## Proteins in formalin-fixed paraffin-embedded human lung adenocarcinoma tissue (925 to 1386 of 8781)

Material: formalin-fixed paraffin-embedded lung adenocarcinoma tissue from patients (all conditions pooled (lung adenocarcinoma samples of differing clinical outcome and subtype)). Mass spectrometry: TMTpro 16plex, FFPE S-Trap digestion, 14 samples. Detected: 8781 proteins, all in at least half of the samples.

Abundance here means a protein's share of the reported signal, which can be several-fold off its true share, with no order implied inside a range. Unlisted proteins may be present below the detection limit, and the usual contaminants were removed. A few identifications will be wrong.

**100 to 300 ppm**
gene,protein id,protein name
ABCD3,P28288,ATP-binding cassette sub-family D member 3
ACAA1,P09110,"3-ketoacyl-CoA thiolase, peroxisomal"
ACAD9,Q9H845,"Complex I assembly factor ACAD9, mitochondrial"
ACBD3,Q9H3P7,Golgi resident protein GCP60
ACOT7,O00154,Cytosolic acyl coenzyme A thioester hydrolase
ACOT9,Q9Y305,"Acyl-coenzyme A thioesterase 9, mitochondrial"
ACOX1,Q15067,Peroxisomal acyl-coenzyme A oxidase 1
ACSL5,Q9ULC5,Long-chain-fatty-acid--CoA ligase 5
AEBP1,Q8IUX7,Adipocyte enhancer-binding protein 1
AGR2,O95994,Anterior gradient protein 2 homolog
AHSA1,O95433,Activator of 90 kDa heat shock protein ATPase homolog 1
AHSG,P02765,Alpha-2-HS-glycoprotein
AIMP1,Q12904,Aminoacyl tRNA synthase complex-interacting multifunctional protein 1
AK1,P00568,Adenylate kinase isoenzyme 1
AKAP12,Q02952,A-kinase anchor protein 12
AKR1B10,O60218,Aldo-keto reductase family 1 member B10
AKR7A2,O43488,Aflatoxin B1 aldehyde reductase member 2
ALAD,P13716,Delta-aminolevulinic acid dehydratase
ALDH3A1,P30838,"Aldehyde dehydrogenase, dimeric NADP-preferring"
ALOX5,P09917,Polyunsaturated fatty acid 5-lipoxygenase
AMBP,P02760,Protein AMBP
AMPD2,Q01433,AMP deaminase 2
ANK1,P16157,Ankyrin-1
ANP32B,Q92688,Acidic leucine-rich nuclear phosphoprotein 32 family member B
ANPEP,P15144,Aminopeptidase N
AOC3,Q16853,Amine oxidase [copper-containing] 3
AP1G1,O43747,AP-1 complex subunit gamma-1
AP2B1,P63010,AP-2 complex subunit beta
AP3B1,O00203,AP-3 complex subunit beta-1
APEH,P13798,Acylamino-acid-releasing enzyme
APOD,P05090,Apolipoprotein D
ARAP1,Q96P48,"Arf-GAP with Rho-GAP domain, ANK repeat and PH domain-containing protein 1"
ARFGAP2,Q8N6H7,ADP-ribosylation factor GTPase-activating protein 2
ARGLU1,Q9NWB6,Arginine and glutamate-rich protein 1
ARHGAP45,Q92619,Rho GTPase-activating protein 45
ARHGEF1,Q92888,Rho guanine nucleotide exchange factor 1
ARPC1A,Q92747,Actin-related protein 2/3 complex subunit 1A
ARPC5L,Q9BPX5,Actin-related protein 2/3 complex subunit 5-like protein
ASL,P04424,Argininosuccinate lyase
ASS1,P00966,Argininosuccinate synthase
ATP13A1,Q9HD20,Endoplasmic reticulum transmembrane helix translocase
ATP5PB,P24539,"ATP synthase peripheral stalk subunit b, mitochondrial"
ATXN2L,Q8WWM7,Ataxin-2-like protein
AZGP1,P25311,Zinc-alpha-2-glycoprotein
AZU1,P20160,Azurocidin
B2M,P61769,Beta-2-microglobulin
BAZ1B,Q9UIG0,Tyrosine-protein kinase BAZ1B
BCAM,P50895,Basal cell adhesion molecule
BPI,P17213,Bactericidal permeability-increasing protein
BSG,P35613,Basigin
BZW2,Q9Y6E2,eIF5-mimic protein 1
C1QB,P02746,Complement C1q subcomponent subunit B
C1R,P00736,Complement C1r subcomponent
C1S,P09871,Complement C1s subcomponent
C2,P06681,Complement C2
C8A,P07357,Complement component C8 alpha chain
CA2,P00918,Carbonic anhydrase 2
CAB39,Q9Y376,Calcium-binding protein 39
CACYBP,Q9HB71,Calcyclin-binding protein
CAMP,P49913,Cathelicidin antimicrobial peptide
CAPS,Q13938,Calcyphosin
CAPZA2,P47755,F-actin-capping protein subunit alpha-2
CASP1,P29466,Caspase-1
CAVIN1,Q6NZI2,Caveolae-associated protein 1
CBX3,Q13185,Chromobox protein homolog 3
CCAR1,Q8IX12,Cell division cycle and apoptosis regulator protein 1
CCDC124,Q96CT7,Coiled-coil domain-containing protein 124
CD14,P08571,Monocyte differentiation antigen CD14
CD55,P08174,Complement decay-accelerating factor
CDC37,Q16543,Hsp90 co-chaperone Cdc37
CDC5L,Q99459,Cell division cycle 5-like protein
CDH1,P12830,Cadherin-1
CDV3,Q9UKY7,Protein CDV3 homolog
CGN,Q9P2M7,Cingulin
CHCHD3,Q9NX63,MICOS complex subunit MIC19
CHMP4B,Q9H444,Charged multivesicular body protein 4b
CIRBP,Q14011,Cold-inducible RNA-binding protein
CLIC4,Q9Y696,Chloride intracellular channel protein 4
CLIC6,Q96NY7,Chloride intracellular channel protein 6
CLINT1,Q14677,Clathrin interactor 1
CMAS,Q8NFW8,N-acylneuraminate cytidylyltransferase
CNN2,Q99439,Calponin-2
CNPY2,Q9Y2B0,Protein canopy homolog 2
COL3A1,P02461,Collagen alpha-1(III) chain
COLGALT1,Q8NBJ5,Procollagen galactosyltransferase 1
COMT,P21964,Catechol O-methyltransferase
COPG2,Q9UBF2,Coatomer subunit gamma-2
COPS4,Q9BT78,COP9 signalosome complex subunit 4
CPNE1,Q99829,Copine-1
CPSF1,Q10570,Cleavage and polyadenylation specificity factor subunit 1
CRKL,P46109,Crk-like protein
CRYZ,Q08257,Quinone oxidoreductase
CTSA,P10619,Lysosomal protective protein
CTSC,P53634,Dipeptidyl peptidase 1
CUL3,Q13618,Cullin-3
CUL5,Q93034,Cullin-5
CYRIB,Q9NUQ9,CYFIP-related Rac1 interactor B
DARS2,Q6PI48,"Aspartate--tRNA ligase, mitochondrial"
DCTN2,Q13561,Dynactin subunit 2
DDT,P30046,D-dopachrome decarboxylase
DDX6,P26196,Probable ATP-dependent RNA helicase DDX6
DERA,Q9Y315,Deoxyribose-phosphate aldolase
DHRS4,Q9BTZ2,Dehydrogenase/reductase SDR family member 4
DHRS7,Q9Y394,Dehydrogenase/reductase SDR family member 7
DHX30,Q7L2E3,ATP-dependent RNA helicase DHX30
DNAJC8,O75937,DnaJ homolog subfamily C member 8
DNPEP,Q9ULA0,Aspartyl aminopeptidase
DOCK2,Q92608,Dedicator of cytokinesis protein 2
DRG1,Q9Y295,Developmentally-regulated GTP-binding protein 1
DSG2,Q14126,Desmoglein-2
DSTN,P60981,Destrin
DYNC1I2,Q13409,Cytoplasmic dynein 1 intermediate chain 2
DYNC1LI2,O43237,Cytoplasmic dynein 1 light intermediate chain 2
DYSF,O75923,Dysferlin
ECI1,P42126,"Enoyl-CoA delta isomerase 1, mitochondrial"
EEA1,Q15075,Early endosome antigen 1
EHD1,Q9H4M9,EH domain-containing protein 1
EHHADH,Q08426,Peroxisomal bifunctional enzyme
EIF2A,Q9BY44,Eukaryotic translation initiation factor 2A
EIF2AK2,P19525,"Interferon-induced, double-stranded RNA-activated protein kinase"
EIF3F,O00303,Eukaryotic translation initiation factor 3 subunit F
EIF3G,O75821,Eukaryotic translation initiation factor 3 subunit G
EIF3J,O75822,Eukaryotic translation initiation factor 3 subunit J
EIF4A2,Q14240,Eukaryotic initiation factor 4A-II
EIF5,P55010,Eukaryotic translation initiation factor 5
EIF5A,P63241,Eukaryotic translation initiation factor 5A-1
EMC1,Q8N766,ER membrane protein complex subunit 1
EMD,P50402,Emerin
EML2,O95834,Echinoderm microtubule-associated protein-like 2
ENAH,Q8N8S7,Protein enabled homolog
ENO2,P09104,Gamma-enolase
EPB41,P11171,Protein 4.1
EPS8L2,Q9H6S3,Epidermal growth factor receptor kinase substrate 8-like protein 2
ERH,P84090,Enhancer of rudimentary homolog
ESD,P10768,S-formylglutathione hydrolase
FARSA,Q9Y285,Phenylalanine--tRNA ligase alpha subunit
FAU,P62861,Ubiquitin-like FUBI-ribosomal protein eS30 fusion protein
FBLN1,P23142,Fibulin-1
FBLN2,P98095,Fibulin-2
FBLN5,Q9UBX5,Fibulin-5
FEN1,P39748,Flap endonuclease 1
FERMT2,Q96AC1,Fermitin family homolog 2
FKBP1A,P62942,Peptidyl-prolyl cis-trans isomerase FKBP1A
FKBP9,O95302,Peptidyl-prolyl cis-trans isomerase FKBP9
FUCA1,P04066,Tissue alpha-L-fucosidase
FUS,P35637,RNA-binding protein FUS
FXR1,P51114,RNA-binding protein FXR1
G3BP2,Q9UN86,Ras GTPase-activating protein-binding protein 2
GALNT7,Q86SF2,N-acetylgalactosaminyltransferase 7
GAPVD1,Q14C86,GTPase-activating protein and VPS9 domain-containing protein 1
GAR1,Q9NY12,H/ACA ribonucleoprotein complex subunit 1
GATD3,P0DPI2,"Glutamine amidotransferase-like class 1 domain-containing protein 3, mitochondrial"
GBA1,P04062,Lysosomal acid glucosylceramidase
GBE1,Q04446,"1,4-alpha-glucan-branching enzyme"
GBF1,Q92538,Golgi-specific brefeldin A-resistance guanine nucleotide exchange factor 1
GBP1,P32455,Guanylate-binding protein 1
GET3,O43681,ATPase GET3
GFAP,P14136,Glial fibrillary acidic protein
GFUS,Q13630,GDP-L-fucose synthase
GLB1,P16278,Beta-galactosidase
GLO1,Q04760,Lactoylglutathione lyase
GMDS,O60547,"GDP-mannose 4,6 dehydratase"
GMPPB,Q9Y5P6,Mannose-1-phosphate guanylyltransferase catalytic subunit beta
GMPS,P49915,GMP synthase [glutamine-hydrolyzing]
GNA13,Q14344,Guanine nucleotide-binding protein subunit alpha-13
GNAO1,P09471,Guanine nucleotide-binding protein G(o) subunit alpha
GNAS,P63092,Guanine nucleotide-binding protein G(s) subunit alpha isoforms short
GNL1,P36915,Guanine nucleotide-binding protein-like 1
GNS,P15586,N-acetylglucosamine-6-sulfatase
GOLGA3,Q08378,Golgin subfamily A member 3
GORASP2,Q9H8Y8,Golgi reassembly-stacking protein 2
GPD1L,Q8N335,Glycerol-3-phosphate dehydrogenase 1-like protein
GPNMB,Q14956,Transmembrane glycoprotein NMB
GPX4,P36969,Phospholipid hydroperoxide glutathione peroxidase GPX4
GRHPR,Q9UBQ7,Glyoxylate reductase/hydroxypyruvate reductase
GSTK1,Q9Y2Q3,Glutathione S-transferase kappa 1
GSTM3,P21266,Glutathione S-transferase Mu 3
GYG1,P46976,Glycogenin-1
GYS1,P13807,"Glycogen [starch] synthase, muscle"
H1-10,Q92522,Histone H1.10
H2AX,P16104,Histone H2AX
HADH,Q16836,"Hydroxyacyl-coenzyme A dehydrogenase, mitochondrial"
HIBADH,P31937,"3-hydroxyisobutyrate dehydrogenase, mitochondrial"
HLA-DRA,P01903,"HLA class II histocompatibility antigen, DR alpha chain"
HMGB2,P26583,High mobility group protein B2
HMGN2,P05204,Non-histone chromosomal protein HMG-17
HMGN4,O00479,High mobility group nucleosome-binding domain-containing protein 4
HMOX2,P30519,Heme oxygenase 2
HPRT1,P00492,Hypoxanthine-guanine phosphoribosyltransferase
HSD17B11,Q8NBQ5,Estradiol 17-beta-dehydrogenase 11
HSD17B12,Q53GQ0,Very-long-chain 3-oxoacyl-CoA reductase
HSPA2,P54652,Heat shock-related 70 kDa protein 2
HTATSF1,O43719,17S U2 SnRNP complex component HTATSF1
HTT,P42858,Huntingtin
ICAM1,P05362,Intercellular adhesion molecule 1
IGHV3-30,P01768,Immunoglobulin heavy variable 3-30
IGKV3D-11,A0A0A0MRZ8,Immunoglobulin kappa variable 3D-11
ILK,Q13418,Scaffold protein ILK
IMPA1,P29218,Inositol monophosphatase 1
IPO9,Q96P70,Importin-9
IQGAP2,Q13576,Ras GTPase-activating-like protein IQGAP2
IST1,P53990,IST1 homolog
ITGA3,P26006,Integrin alpha-3
ITGAX,P20702,Integrin alpha-X
ITPR2,Q14571,"Inositol 1,4,5-trisphosphate-gated calcium channel ITPR2"
IVD,P26440,"Isovaleryl-CoA dehydrogenase, mitochondrial"
KIAA1217,Q5T5P2,Sickle tail protein homolog
KIAA1755,Q5JYT7,Uncharacterized protein KIAA1755
KIF13B,Q9NQT8,Kinesin-like protein KIF13B
KLC1,Q07866,Kinesin light chain 1
LAMB3,Q13751,Laminin subunit beta-3
LAMP1,P11279,Lysosome-associated membrane glycoprotein 1
LBR,Q14739,Delta(14)-sterol reductase LBR
LETM1,O95202,Mitochondrial proton/calcium exchanger protein
LIMA1,Q9UHB6,LIM domain and actin-binding protein 1
LMNA,P02545,Prelamin-A/C
LUC7L2,Q9Y383,Putative RNA-binding protein Luc7-like 2
LUC7L3,O95232,Luc7-like protein 3
LYPLA1,O75608,Acyl-protein thioesterase 1
LYPLA2,O95372,Acyl-protein thioesterase 2
MAGED2,Q9UNF1,Melanoma-associated antigen D2
MANF,P55145,Mesencephalic astrocyte-derived neurotrophic factor
MAOB,P27338,Amine oxidase [flavin-containing] B
MAP1S,Q66K74,Microtubule-associated protein 1S
MAP4,P27816,Microtubule-associated protein 4
MAPRE1,Q15691,Microtubule-associated protein RP/EB family member 1
MCCC2,Q9HCC0,"Methylcrotonoyl-CoA carboxylase beta chain, mitochondrial"
MCM2,P49736,DNA replication licensing factor MCM2
MCM3,P25205,DNA replication licensing factor MCM3
MCM4,P33991,DNA replication licensing factor MCM4
MCM5,P33992,DNA replication licensing factor MCM5
MCM7,P33993,DNA replication licensing factor MCM7
ME1,P48163,NADP-dependent malic enzyme
MECP2,P51608,Methyl-CpG-binding protein 2
MESD,Q14696,LRP chaperone MESD
MGST1,P10620,Microsomal glutathione S-transferase 1
MIA3,Q5JRA6,Transport and Golgi organization protein 1 homolog
MLEC,Q14165,Malectin
MPST,P25325,3-mercaptopyruvate sulfurtransferase
MRC1,P22897,Macrophage mannose receptor 1
MRE11,P49959,Double-strand break repair protein MRE11
MSH2,P43246,DNA mismatch repair protein Msh2
MTAP,Q13126,S-methyl-5'-thioadenosine phosphorylase
MTOR,P42345,Serine/threonine-protein kinase mTOR
MTREX,P42285,Exosome RNA helicase MTR4
MUC5AC,P98088,Mucin-5AC
MX1,P20591,Interferon-induced GTP-binding protein Mx1
MXRA5,Q9NR99,Matrix-remodeling-associated protein 5
MYBBP1A,Q9BQG0,Myb-binding protein 1A
MYEF2,Q9P2K5,Myelin expression factor 2
MYO18A,Q92614,Unconventional myosin-XVIIIa
MYO1F,O00160,Unconventional myosin-If
NACA,Q13765,Nascent polypeptide-associated complex subunit alpha
NAPRT,Q6XQN6,Nicotinate phosphoribosyltransferase
NASP,P49321,Nuclear autoantigenic sperm protein
NAXE,Q8NCW5,NAD(P)H-hydrate epimerase
NBAS,A2RRP1,NBAS subunit of NRZ tethering complex
NCF2,P19878,Neutrophil cytosol factor 2
NCF4,Q15080,Neutrophil cytosol factor 4
NCKAP1,Q9Y2A7,Nck-associated protein 1
NCKAP1L,P55160,Nck-associated protein 1-like
NCLN,Q969V3,BOS complex subunit NCLN
NDUFA9,Q16795,"NADH dehydrogenase [ubiquinone] 1 alpha subcomplex subunit 9, mitochondrial"
NDUFS3,O75489,"NADH dehydrogenase [ubiquinone] iron-sulfur protein 3, mitochondrial"
NEFL,P07196,Neurofilament light polypeptide
NHERF1,O14745,Na(+)/H(+) exchange regulatory cofactor NHE-RF1
NIBAN1,Q9BZQ8,Protein Niban 1
NIPSNAP1,Q9BPW8,Protein NipSnap homolog 1
NIT2,Q9NQR4,Omega-amidase NIT2
NOP58,Q9Y2X3,Nucleolar protein 58
NPLOC4,Q8TAT6,Nuclear protein localization protein 4 homolog
NSFL1C,Q9UNZ2,NSFL1 cofactor p47
NUDT21,O43809,Cleavage and polyadenylation specificity factor subunit 5
NUP155,O75694,Nuclear pore complex protein Nup155
NUP98,P52948,Nuclear pore complex protein Nup98-Nup96
OGN,P20774,Mimecan
OPLAH,O14841,5-oxoprolinase
OSBP,P22059,Oxysterol-binding protein 1
OTUB1,Q96FW1,Ubiquitin thioesterase OTUB1
OXCT1,P55809,"Succinyl-CoA:3-ketoacid coenzyme A transferase 1, mitochondrial"
P0DOX2,P0DOX2,Immunoglobulin alpha-2 heavy chain
P4HA2,O15460,Prolyl 4-hydroxylase subunit alpha-2
PACSIN2,Q9UNF0,Protein kinase C and casein kinase substrate in neurons protein 2
PAFAH1B3,Q15102,Platelet-activating factor acetylhydrolase IB subunit alpha1
PALLD,Q8WX93,Palladin
PAPSS1,O43252,Bifunctional 3'-phosphoadenosine 5'-phosphosulfate synthase 1
PARP4,Q9UKK3,Protein mono-ADP-ribosyltransferase PARP4
PARP9,Q8IXQ6,Protein mono-ADP-ribosyltransferase PARP9
PBXIP1,Q96AQ6,Pre-B-cell leukemia transcription factor-interacting protein 1
PC,P11498,"Pyruvate carboxylase, mitochondrial"
PCCB,P05166,"Propionyl-CoA carboxylase beta chain, mitochondrial"
PCK2,Q16822,"Phosphoenolpyruvate carboxykinase [GTP], mitochondrial"
PCMT1,P22061,Protein-L-isoaspartate(D-aspartate) O-methyltransferase
PDCD4,Q53EL6,Programmed cell death protein 4
PDLIM5,Q96HC4,PDZ and LIM domain protein 5
PDS5A,Q29RF7,Sister chromatid cohesion protein PDS5 homolog A
PDS5B,Q9NTI5,Sister chromatid cohesion protein PDS5 homolog B
PDXDC1,Q6P996,Pyridoxal-dependent decarboxylase domain-containing protein 1
PFKM,P08237,"ATP-dependent 6-phosphofructokinase, muscle type"
PGAM5,Q96HS1,"Serine/threonine-protein phosphatase PGAM5, mitochondrial"
PGRMC1,O00264,Membrane-associated progesterone receptor component 1
PHPT1,Q9NRX4,14 kDa phosphohistidine phosphatase
PKP3,Q9Y446,Plakophilin-3
PLAA,Q9Y263,Phospholipase A-2-activating protein
PLCG2,P16885,"1-phosphatidylinositol 4,5-bisphosphate phosphodiesterase gamma-2"
PLOD2,O00469,"Procollagen-lysine,2-oxoglutarate 5-dioxygenase 2"
PLOD3,O60568,Multifunctional procollagen lysine hydroxylase and glycosyltransferase LH3
PMM2,O15305,Phosphomannomutase 2
POLR2B,P30876,DNA-directed RNA polymerase II subunit RPB2
PPIL1,Q9Y3C6,Peptidyl-prolyl cis-trans isomerase-like 1
PPM1G,O15355,Protein phosphatase 1G
PPME1,Q9Y570,Protein phosphatase methylesterase 1
PPP1R7,Q15435,Protein phosphatase 1 regulatory subunit 7
PPT1,P50897,Palmitoyl-protein thioesterase 1
PRDX3,P30048,"Thioredoxin-dependent peroxide reductase, mitochondrial"
PRKAA1,Q13131,5'-AMP-activated protein kinase catalytic subunit alpha-1
PRKAR1A,P10644,cAMP-dependent protein kinase type I-alpha regulatory subunit
PRKCD,Q05655,Protein kinase C delta type
PRPF19,Q9UMS4,Pre-mRNA-processing factor 19
PRRC1,Q96M27,Protein PRRC1
PRRC2C,Q9Y520,Protein PRRC2C
PSMA2,P25787,Proteasome subunit alpha type-2
PSMB2,P49721,Proteasome subunit beta type-2
PSMB6,P28072,Proteasome subunit beta type-6
PSMB7,Q99436,Proteasome subunit beta type-7
PSMB9,P28065,Proteasome subunit beta type-9
PSMD8,P48556,26S proteasome non-ATPase regulatory subunit 8
PSME3,P61289,Proteasome activator complex subunit 3
PTPN1,P18031,Tyrosine-protein phosphatase non-receptor type 1
PTPN23,Q9H3S7,Tyrosine-protein phosphatase non-receptor type 23
PYCR2,Q96C36,Pyrroline-5-carboxylate reductase 2
QDPR,P09417,Dihydropteridine reductase
QNG1,Q5T6V5,Queuosine 5'-phosphate N-glycosylase/hydrolase
RAB10,P61026,Ras-related protein Rab-10
RAB1A,P62820,Ras-related protein Rab-1A
RAB2A,P61019,Ras-related protein Rab-2A
RAB3GAP1,Q15042,Rab3 GTPase-activating protein catalytic subunit
RAB3GAP2,Q9H2M9,Rab3 GTPase-activating protein non-catalytic subunit
RAB5C,P51148,Ras-related protein Rab-5C
RAB8A,P61006,Ras-related protein Rab-8A
RANGAP1,P46060,Ran GTPase-activating protein 1
RBM12,Q9NTZ6,RNA-binding protein 12
RBM39,Q14498,RNA-binding protein 39
RCC1,P18754,Regulator of chromosome condensation
RDX,P35241,Radixin
RHEB,Q15382,GTP-binding protein Rheb
RHOG,P84095,Rho-related GTP-binding protein RhoG
RNASE3,P12724,Eosinophil cationic protein
RPL29,P47914,Large ribosomal subunit protein eL29
RPL37A,P61513,Large ribosomal subunit protein eL43
RPS12,P25398,Small ribosomal subunit protein eS12
RPS6KA3,P51812,Ribosomal protein S6 kinase alpha-3
RRP12,Q5JTH9,RRP12-like protein
RSL1D1,O76021,Ribosomal L1 domain-containing protein 1
S100P,P25815,Protein S100-P
SACM1L,Q9NTJ5,Phosphatidylinositol-3-phosphatase SAC1
SAMM50,Q9Y512,Sorting and assembly machinery component 50 homolog
SAP18,O00422,Histone deacetylase complex subunit SAP18
SAR1A,Q9NR31,Small COPII coat GTPase SAR1A
SART1,O43290,U4/U6.U5 tri-snRNP-associated protein 1
SBDS,Q9Y3A5,Ribosome maturation protein SBDS
SCFD1,Q8WVM8,Sec1 family domain-containing protein 1
SCPEP1,Q9HB40,Retinoid-inducible serine carboxypeptidase
SCRN1,Q12765,Secernin-1
SCYL1,Q96KG9,N-terminal kinase-like protein
SEC11C,Q9BY50,Signal peptidase complex catalytic subunit SEC11C
SEC16A,O15027,Protein transport protein Sec16A
SEC23B,Q15437,Protein transport protein Sec23B
SEC24D,O94855,Protein transport protein Sec24D
SEC31A,O94979,Protein transport protein Sec31A
SEC61B,P60468,Protein transport protein Sec61 subunit beta
SEH1L,Q96EE3,Nucleoporin SEH1
SERPINB9,P50453,Serpin B9
SFXN1,Q9H9B4,Sideroflexin-1
SGPL1,O95470,Sphingosine-1-phosphate lyase 1
SH3BGRL,O75368,Adapter SH3BGRL
SH3PXD2B,A1X283,SH3 and PX domain-containing protein 2B
SHTN1,A0MZ66,Shootin-1
SKIC3,Q6PGP7,Superkiller complex protein 3
SKP1,P63208,S-phase kinase-associated protein 1
SLC25A12,O75746,"Electrogenic aspartate/glutamate antiporter SLC25A12, mitochondrial"
SLC25A13,Q9UJS0,"Electrogenic aspartate/glutamate antiporter SLC25A13, mitochondrial"
SLC25A20,O43772,Mitochondrial carnitine/acylcarnitine carrier protein
SLC25A5,P05141,ADP/ATP translocase 2
SLFN5,Q08AF3,Schlafen family member 5
SMAP,O00193,Small acidic protein
SMCHD1,A6NHR9,Structural maintenance of chromosomes flexible hinge domain-containing protein 1
SMS,P52788,Spermine synthase
SNRPA1,P09661,U2 small nuclear ribonucleoprotein A'
SNRPD1,P62314,Small nuclear ribonucleoprotein Sm D1
SNRPD3,P62318,Small nuclear ribonucleoprotein Sm D3
SNU13,P55769,NHP2-like protein 1
SNX1,Q13596,Sorting nexin-1
SNX3,O60493,Sorting nexin-3
SPAG9,O60271,C-Jun-amino-terminal kinase-interacting protein 4
SPCS2,Q15005,Signal peptidase complex subunit 2
SPTBN2,O15020,"Spectrin beta chain, non-erythrocytic 2"
SRP72,O76094,Signal recognition particle subunit SRP72
SRP9,P49458,Signal recognition particle 9 kDa protein
SRPRB,Q9Y5M8,Signal recognition particle receptor subunit beta
SRSF5,Q13243,Serine/arginine-rich splicing factor 5
SSR1,P43307,Translocon-associated protein subunit alpha
SSR3,Q9UNL2,Translocon-associated protein subunit gamma
STT3B,Q8TCJ2,Dolichyl-diphosphooligosaccharide--protein glycosyltransferase subunit STT3B
STXBP2,Q15833,Syntaxin-binding protein 2
SUCLA2,Q9P2R7,"Succinate--CoA ligase [ADP-forming] subunit beta, mitochondrial"
SUCLG1,P53597,"Succinate--CoA ligase [ADP/GDP-forming] subunit alpha, mitochondrial"
SUPT5H,O00267,Transcription elongation factor SPT5
SVIL,O95425,Supervillin
SWAP70,Q9UH65,Switch-associated protein 70
SYMPK,Q92797,Symplekin
TARDBP,Q13148,TAR DNA-binding protein 43
TBCB,Q99426,Tubulin-folding cofactor B
TBCD,Q9BTW9,Tubulin-specific chaperone D
TBL2,Q9Y4P3,Transducin beta-like protein 2
TBXAS1,P24557,Thromboxane-A synthase
TCEA1,P23193,Transcription elongation factor A protein 1
TFG,Q92734,Protein TFG
TFRC,P02786,Transferrin receptor protein 1
THBS2,P35442,Thrombospondin-2
THUMPD1,Q9NXG2,THUMP domain-containing protein 1
THYN1,Q9P016,Thymocyte nuclear protein 1
TIMP3,P35625,Metalloproteinase inhibitor 3
TJP1,Q07157,Tight junction protein 1
TKFC,Q3LXA3,Triokinase/FMN cyclase
TMED4,Q7Z7H5,Transmembrane emp24 domain-containing protein 4
TMEM214,Q6NUQ4,Transmembrane protein 214
TMEM43,Q9BTV4,Transmembrane protein 43
TMOD3,Q9NYL9,Tropomodulin-3
TNPO1,Q92973,Transportin-1
TOP2B,Q02880,DNA topoisomerase 2-beta
TP53BP1,Q12888,TP53-binding protein 1
TPD52,P55327,Tumor protein D52
TPM4,P67936,Tropomyosin alpha-4 chain
TRA2A,Q13595,Transformer-2 protein homolog alpha
TSNAX,Q99598,Translin-associated protein X
TST,Q16762,Thiosulfate sulfurtransferase
TTLL12,Q14166,Tubulin--tyrosine ligase-like protein 12
TTR,P02766,Transthyretin
TUBB3,Q13509,Tubulin beta-3 chain
TWF2,Q6IBS0,Twinfilin-2
TXNL1,O43396,Thioredoxin-like protein 1
U2SURP,O15042,U2 snRNP-associated SURP motif-containing protein
UBAP2L,Q14157,Ubiquitin-associated protein 2-like
UBE2L3,P68036,Ubiquitin-conjugating enzyme E2 L3
UBE2M,P61081,NEDD8-conjugating enzyme Ubc12
UFD1,Q92890,Ubiquitin recognition factor in ER-associated degradation protein 1
UFM1,P61960,Ubiquitin-fold modifier 1
UMPS,P11172,Uridine 5'-monophosphate synthase
UNC45A,Q9H3U1,Protein unc-45 homolog A
VPS26A,O75436,Vacuolar protein sorting-associated protein 26A
WASF2,Q9Y6W5,Actin-binding protein WASF2
WASHC5,Q12768,WASH complex subunit 5
WNK1,Q9H4A3,Serine/threonine-protein kinase WNK1
XAB2,Q9HCS7,Pre-mRNA-splicing factor SYF1
XPNPEP3,Q9NQH7,Xaa-Pro aminopeptidase 3
XPOT,O43592,Exportin-T
YBX1,P67809,Y-box-binding protein 1
YLPM1,P49750,YLP motif-containing protein 1
ZC3HAV1,Q7Z2W4,Zinc finger CCCH-type antiviral protein 1
ZNF638,Q14966,Zinc finger protein 638
ZYX,Q15942,Zyxin